**shc – Squalene--hopene cyclase, Zymomonas mobilis**

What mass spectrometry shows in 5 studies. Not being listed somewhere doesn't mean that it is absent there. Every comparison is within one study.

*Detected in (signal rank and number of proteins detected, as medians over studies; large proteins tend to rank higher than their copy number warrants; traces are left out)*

• cultured cells	#840 of 1500 (5 studies, 800 to 1200)

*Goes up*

• minimal vs rich medium, anaerobic, stationary phase — Zymomonas mobilis ZM4 cells grown in minimal medium with glucose vs Zymomonas mobilis ZM4 cells grown in rich medium with glucose — 1.8-fold (n=3)

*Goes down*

• cellobiose-adapted growth vs glucose growth — cell pellets of Zymomonas mobilis ZM4 expressing Caulobacter crescentus glycosyl hydrolase GH3 — 2-fold (n=3)
• aerobic vs anaerobic growth, rich medium, stationary phase — Zymomonas mobilis ZM4 cells grown in rich medium with glucose — 3.1-fold (n=3)
• 6 h vs first sample during ammonium-limited shift to N2 fixation — anaerobic minimal-medium cultures of Zymomonas mobilis ZM4 grown on glucose — 1.6-fold (n=3)
• 50% hydrolysate vs minimal medium — Zymomonas mobilis ZM4 cultures grown anaerobically — 1.5-fold (n=3)
• 100% hydrolysate vs minimal medium — Zymomonas mobilis ZM4 cultures grown anaerobically — 2-fold (n=3)
• 0.3 M ethanol vs untreated minimal medium — Zymomonas mobilis ZM4 cultures grown anaerobically — 1.7-fold (n=3)
• 0.6 M ethanol vs untreated minimal medium — Zymomonas mobilis ZM4 cultures grown anaerobically — 1.8-fold (n=3); this study has 3 more such comparisons